**TRIM37, E3 ubiquitin-protein ligase TRIM37 in Homo sapiens**

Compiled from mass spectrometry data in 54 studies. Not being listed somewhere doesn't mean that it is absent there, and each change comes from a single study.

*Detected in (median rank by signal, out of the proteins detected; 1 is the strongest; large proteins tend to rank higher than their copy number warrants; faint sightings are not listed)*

- valve interstitial cells  no. 2700 of 7600 (1 study)
- D283 Med cells  no. 4700 of 9600 (1 study)
- MCF-7 cells  no. 4300 of 7400 (9 studies, middle half 4100 to 4700)
- PANC-1 cells  no. 4900 of 8600 (1 study)
- HaCaT cells  no. 4600 of 6600 (1 study)
- MCF7 and T47D cells  no. 4900 of 7400 (1 study)
- lymphoma cell lines  no. 5600 of 9100 (1 study)
- OCI-Ly1 cells  no. 5500 of 7900 (1 study)
- LS180 cells  no. 6500 of 11000 (1 study)
- HCT116 cells  no. 5800 of 8700 (2 studies, 4500 to 7200)
- SH-SY5Y cells  no. 6100 of 9400 (1 study)
- Mast97 cells  no. 6000 of 8700 (1 study)
- induced pluripotent stem cells  no. 6000 of 8800 (2 studies, 5600 to 6400)
- foreskin fibroblasts  no. 6100 of 9000 (1 study)
- embryonic stem cells  no. 6200 of 9000 (1 study)
- embryoid bodies  no. 6500 of 9500 (1 study)
- HEK293 cells  no. 7100 of 11000 (1 study)
- iPSC-derived cardiomyocytes  no. 7300 of 11000 (1 study)
- MDA-MB-468 cells  no. 7400 of 11000 (1 study)

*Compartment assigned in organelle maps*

- cytosol, including cytoskeleton  HCC827 cells
- centrosome  HEK293 cells
- cytosol  HEK293 cells

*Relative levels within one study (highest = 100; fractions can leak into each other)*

- MCF7 cells 100, LCC2 cells 87, HCC1954 cells 35, HCC70 cells 33, down to HCC1569 cells 24
- MCF7 cells 100, CAL-51 cells 42, HCC1143 cells 40, T47D cells 40, down to BT-20 cells 28

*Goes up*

- covalent PIN1 inhibitor CL74 vs DMSO, in cultured human cells: 1.4× (n=2)
- MG132 vs DMSO in complete medium, in human HEK293T cells: 1.5× (n=4)
- MG132 (from 2 h after infection) vs no MG132, in vaccinia virus infection at 12 h, in human HFFF-TERT fibroblasts: 1.7× (n=3)
- day 1 vs day 0 of neuronal differentiation, in H9 human embryonic stem cells differentiating into induced neurons by NGN2 induction: 1.3× (n=2)
- passage 0 vs day 17 of differentiation, in human induced pluripotent stem cells differentiated into keratinocytes in culture: 1.6× (n=5)
- erdafitinib-resistant vs parental, in human JMSU1 bladder cancer cells: 1.6× (n=3)
- 3 nM carfilzomib (16 h) vs DMSO, in human OPM2 multiple myeloma cells: 2.1× (n=3)

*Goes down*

- embryoid body differentiation vs undifferentiated stem cells, in embryoid bodies differentiated from human HS980 embryonic stem cells vs human HS980 embryonic stem cells: 1.4× (n=3)
- BI03058451 (1 µM, 24 h) vs DMSO, in human HEK293 cells: 1.5× (n=3)
- cycloheximide (100 µg/ml, 24 h) vs DMSO, in human HEK293 cells: 1.5× (n=3)
- CC-885 (1 µM, 24 h) vs DMSO, in human HEK293 cells: 1.4× (n=3)
- chronic heat stress 39 °C for 4 days vs 37 °C, Hsp90α knockout, in human HEK293T cells: 1.9× (n=3)
- narciclasine (24 h) vs DMSO, in human HMC3 microglial cells: 3.7× (n=3)
- PHD2 and GSTP1 double knockout vs control, in human HT29 colorectal cancer cells: 1.8× (n=3)
- induced hepatocytes vs iPSCs, both control, in induced hepatocytes differentiated from human iPSCs in culture vs human induced pluripotent stem cells: 2.3× (n=5)
- day 4 vs day 0 of neuronal differentiation, in H9 human embryonic stem cells differentiating into induced neurons by NGN2 induction: 1.6× (n=2)
- day 6 vs day 0 of neuronal differentiation, in H9 human embryonic stem cells differentiating into induced neurons by NGN2 induction: 1.4× (n=2)
- day 8 vs day 0 of neuronal differentiation, in H9 human embryonic stem cells differentiating into induced neurons by NGN2 induction: 1.7× (n=2)
- day 10 vs day 0 of neuronal differentiation, in H9 human embryonic stem cells differentiating into induced neurons by NGN2 induction: 1.6× (n=2)
- day 12 vs day 0 of neuronal differentiation, in H9 human embryonic stem cells differentiating into induced neurons by NGN2 induction: 1.3× (n=2)
- day 17 of differentiation vs day 0, in human induced pluripotent stem cells differentiated into keratinocytes in culture: 2× (n=5)
- day 3 of neuronal differentiation vs undifferentiated iPSCs, in human KOLF2.1J iPSCs differentiated into neurons in culture: 2× (n=5)
- day 7 of neuronal differentiation vs undifferentiated iPSCs, in human KOLF2.1J iPSCs differentiated into neurons in culture: 3.1× (n=5)
- day 10 of neuronal differentiation vs undifferentiated iPSCs, in human KOLF2.1J iPSCs differentiated into neurons in culture: 2.2× (n=5)
- day 14 of neuronal differentiation vs undifferentiated iPSCs, in human KOLF2.1J iPSCs differentiated into neurons in culture: 2.1× (n=5); this study has 2 more such comparisons
- day 4 of differentiation vs day 0 iPSCs, in human Ff-I01 iPSCs differentiated into hepatocyte-like cells in 2D culture: 1.9× (n=2)
- day 7 of differentiation vs day 0 iPSCs, in human Ff-I01 iPSCs differentiated into hepatocyte-like cells in 2D culture: 2.3× (n=3)
- day 9 of differentiation vs day 0 iPSCs, in human Ff-I01 iPSCs differentiated into hepatocyte-like cells in 2D culture: 2.5× (n=3)
- day 11 of differentiation vs day 0 iPSCs, in human Ff-I01 iPSCs differentiated into hepatocyte-like cells in 2D culture: 2.6× (n=3); this study has 3 more such comparisons
- tamoxifen-resistant (TAMR) vs parental, both serum-starved and unstimulated, in human MCF7 breast cancer cells: 1.8× (n=3)
- IFN-γ (48 h) vs no IFN-γ, both with negative control siRNA, in human NCI-H1944 lung adenocarcinoma cells: 1.4× (n=3)
- PRLX-93936 (500 nM, 10 h) vs DMSO, in human PANC-1 pancreatic cancer cells: 1.6× (n=3)
- 5 uM brequinar (24 h) vs DMSO, in human PaTu-8988T pancreatic cancer cells: 1.8× (n=3)
- compound T (48 h) vs DMSO, in human PC3 cells: 1.9× (n=3)
- hypoxia vs normoxia, both at pH 6.4, in human SW1222 colorectal cancer cells: 2.3× (n=3)
- acidic pH 6.4 vs pH 7.4, both in hypoxia, in human SW1222 colorectal cancer cells: 1.8× (n=3)

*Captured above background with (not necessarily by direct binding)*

- FLAG-USP19 pull-down vs FLAG-MXRA8 pull-down, in anti-FLAG pull-downs from human HEK293T cells: 3× (n=4)
- PRICKLE2 miniTurboID vs miniTurboID alone, in streptavidin pull-downs of biotinylated proteins from human HEK293 T-REx cells expressing miniTurboID-V5: 3.9× (n=5)
- anti-AAK1 IP from wild-type vs AAK1 knockout cells, in anti-AAK1 immunoprecipitates from human hTERT RPE1 cells: 6.8× (n=4)
- GFP-PRICKLE1 pull-down vs GFP alone, in anti-GFP pull-downs from human MDA-MB-231 breast cancer cells stably expressing GFP or GFP-PRICKLE1: quantified only in GFP-PRICKLE1 (n=2)
- TurboID-TRIM52 pull-down vs TurboID-EGFP pull-down, both with epoxomicin, in streptavidin pull-downs of biotinylated proteins from human RKO cells expressing TurboID-TRIM52 vs streptavidin pull-downs of biotinylated proteins from human RKO cells expressing TurboID-EGFP: 4.4× (n=3)
- APEX2-ULK1 wild type vs APEX2 alone, both tethered to mitochondria, in APEX2 proximity-labelling streptavidin pull-downs from human U2OS Flp-In T-REx cells expressing mitochondria-anchored FRB-FIS1: 3.3× (n=3)
- APEX2-ULK1-K46I vs APEX2 alone, both tethered to mitochondria, in APEX2 proximity-labelling streptavidin pull-downs from human U2OS Flp-In T-REx cells expressing mitochondria-anchored FRB-FIS1: 3× (n=3)
- MX2-TurboID fusion vs TurboID released from MX2 (T2A control), no interferon, in streptavidin pull-downs of biotinylated proteins from human U87-MG cells expressing doxycycline-induced MX2 constructs with TurboID: 6.1× (n=4)
- MX2-TurboID fusion vs TurboID released from MX2 (T2A control), both infected with HSV-1, in streptavidin pull-downs of biotinylated proteins from human U87-MG cells expressing doxycycline-induced MX2 constructs with TurboID: 5.3× (n=4)

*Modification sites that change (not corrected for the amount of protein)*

- S461 phosphorylation (O94972): 10% serum (10 min) vs untreated, in human BT-474 cells: 9× lower (n=4)
- S758 phosphorylation (O94972): brigatinib (2.5 µM, 24 h) vs untreated, in human OVCAR-8 ovarian cancer cells: 1.6× higher (n=3)
- S797 phosphorylation (O94972): brigatinib (2.5 µM, 24 h) vs untreated, in human OVCAR-8 ovarian cancer cells: 1.8× higher (n=3)
- S797 phosphorylation (O94972): vvDD-IL2 vaccinia virus infection vs mock, in human PANC-1 pancreatic carcinoma cells: 1.4× lower (n=4)
- S817 phosphorylation (O94972): 10% serum (10 min) vs untreated, in human BT-474 cells: 3.4× lower (n=4)
- S817 phosphorylation (O94972): 10% serum (10 min) vs untreated, in human cardiac myocytes (HCM) in culture: 5.8× lower (n=4)